**Arabidopsis thaliana PABN2, Polyadenylate-binding protein 2**

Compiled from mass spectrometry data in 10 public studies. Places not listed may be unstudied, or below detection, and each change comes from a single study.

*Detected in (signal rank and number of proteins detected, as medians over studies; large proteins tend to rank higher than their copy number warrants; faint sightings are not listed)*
mature pollen	no. 1800 of 3700 (1 study)
cell suspension culture	no. 2200 of 4800 (1 study)
seedling	no. 2900 of 5800 (5 studies, 960 to 4500)
whole plant	no. 5100 of 8500 (2 studies, 3700 to 6400)

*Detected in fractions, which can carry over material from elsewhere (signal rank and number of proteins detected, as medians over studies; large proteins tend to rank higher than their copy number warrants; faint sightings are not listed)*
cell suspension culture, soluble fraction	no. 1200 of 6000 (1 study)

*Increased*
nitrogen starvation vs control with nitrogen, in atg8 nine-gene mutant — Arabidopsis thaliana plants — 2.1× (n=4)

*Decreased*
nitrogen starvation vs control with nitrogen, in atg7 knockout — Arabidopsis thaliana plants — 1.9× (n=4)